**HES1 (Transcription factor HES-1) in Homo sapiens**

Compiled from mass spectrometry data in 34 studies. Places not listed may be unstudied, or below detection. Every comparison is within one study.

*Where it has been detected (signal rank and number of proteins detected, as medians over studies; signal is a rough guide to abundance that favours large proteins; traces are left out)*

* T-ALL cells [no. 3500 of 7500 (1 study)]
* lymphoma cell lines [no. 4100 of 9100 (1 study)]
* iPSC-derived midbrain progenitor cells [no. 4100 of 6700 (1 study)]
* MIA PaCa-2 cells [no. 4200 of 6100 (1 study)]
* SW480 cells [no. 5100 of 8500 (1 study)]
* MD55A3 cells [no. 5100 of 7700 (1 study)]
* SK-MEL-28 cells [no. 6200 of 11000 (1 study)]
* KYSE-270 cells [no. 5400 of 8300 (1 study)]
* HEK293 Flp-In cells [no. 5600 of 8400 (1 study)]
* MDA-MB-468 cells [no. 6500 of 11000 (1 study)]
* HEK293 cells [no. 6300 of 9900 (2 studies, 5800 to 6800)]
* LS180 cells [no. 6700 of 11000 (1 study)]
* Huh7 cells [no. 6900 of 11000 (1 study)]
* HCT116 cells [no. 7600 of 11000 (1 study)]

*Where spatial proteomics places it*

* nucleus [NCI-H1975 cells, NCI-H2009 cells, HEK293 cells]
* nucleus, including speckles [HCC827 cells]
* nucleosol [MCF7 cells]

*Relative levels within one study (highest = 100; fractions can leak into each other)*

* bone cancer cell lines 100, esophagus cancer cell lines 71, stomach cancer cell lines 58, pancreas cancer cell lines 51, down to pleura cancer cell lines 19
* HCC70 cells 100, SK-BR-3 cells 98, HCC1187 cells 95, HCC1954 cells 87, down to BT-549 cells 43
* HCC1599 cells 100, HCC1937 cells 79, SUM185PE cells 64, MDA-MB-468 cells 45, down to MDA-MB-453 cells 22
* DND-41 cells 100, KARPAS-45 cells 100, MOLT-14 cells 96, CCRF-HSB-2 cells 86, down to Kasumi-9 cells 7

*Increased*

* human A549 lung epithelial cells; A. baumannii outer membrane vesicles (100 μg/ml, 3 h) vs PBS: 1.7-fold (n=5)
* primary B cells isolated from human peripheral blood and cultured; EBV infection (2 days) vs uninfected: 7.9-fold (n=3)
* primary B cells isolated from human peripheral blood and cultured; EBV infection (4 days) vs uninfected: 3.8-fold (n=3)
* primary B cells isolated from human peripheral blood and cultured; EBV infection (7 days) vs uninfected: 3.6-fold (n=3)
* primary B cells isolated from human peripheral blood and cultured; EBV infection (14 days) vs uninfected: 3.7-fold (n=3)
* primary B cells isolated from human peripheral blood and cultured; EBV infection (28 days) vs uninfected: 3.7-fold (n=3)
* embryoid bodies differentiated from human H9 embryonic stem cells vs human H9 embryonic stem cells; embryoid body differentiation vs undifferentiated stem cells: 3.4-fold (n=3)
* human HEK293T cells; MG132 vs DMSO in cysteine-free medium: 4.8-fold (n=4)
* human HepG2 hepatoma cells; acetaminophen vs DMSO vehicle: quantified only in APAP (n=3)
* human HFFF-TERT fibroblasts; MG132 (from 2 h after infection) vs no MG132, in vaccinia virus infection at 12 h: 1.4-fold (n=3)
* human induced pluripotent stem cells differentiated into keratinocytes in culture; day 17 of differentiation vs day 0: 1.6-fold (n=5)
* human MEG-01 megakaryoblastic cells; wild-type FLI1 overexpression vs empty vector: 1.7-fold (n=4)
* human SW1222 colorectal cancer cells; hypoxia vs normoxia, both at pH 6.4: 1.7-fold (n=3)
* human SW1222 colorectal cancer cells; acidic pH 6.4 vs pH 7.4, both in hypoxia: 1.8-fold (n=3)
* human U251 glioblastoma cells under continuous temozolomide treatment; temozolomide for 6 days vs untreated: quantified only in Day 6 (n=5)
* human U251 glioblastoma cells under continuous temozolomide treatment; temozolomide for 10 days vs untreated: quantified only in Day 10 (n=5)

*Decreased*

* human Calu-3 cells; SARS-CoV-2 infection (24 h) vs mock: 2.3-fold (n=3)
* human IMR90 lung fibroblasts; replicative senescence vs proliferative, both treated with 8 uM Bortezomib for 4 h: 1.8-fold (n=4)
* human MCF7 breast cancer cells; STARD7 shRNA knockdown vs control shRNA: 1.6-fold (n=3)
* human NCI-H1944 lung adenocarcinoma cells; IFN-γ (48 h) vs no IFN-γ, both with negative control siRNA: 1.4-fold (n=3)
* human pancreatic ductal adenocarcinoma cells; sotorasib (3 days) vs DMSO: 1.8-fold (n=3)
* PMA-differentiated human THP-1 macrophages; MVA infection (4 h) vs mock-infected (4 h): 4.4-fold (n=2)
* PMA-differentiated human THP-1 macrophages; MVA infection (12 h) vs mock-infected (12 h): 4.7-fold (n=2)
* PMA-differentiated human THP-1 macrophages; MVA infection with cytosine arabinoside (12 h) vs mock-infected (12 h): 3.4-fold (n=2)
* PMA-differentiated human THP-1 macrophages; heat-inactivated MVA (12 h) vs mock-infected (12 h): 2-fold (n=2)

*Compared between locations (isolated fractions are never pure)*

* Homo sapiens HEK293F cells; nuclear fraction vs cytoplasmic fraction: quantified only in nucleus input (n=4)

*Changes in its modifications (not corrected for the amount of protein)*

* T24 phosphorylation (Q14469): human DLD-1 cells; 10% serum (10 min) vs untreated: 6.5-fold higher (n=4)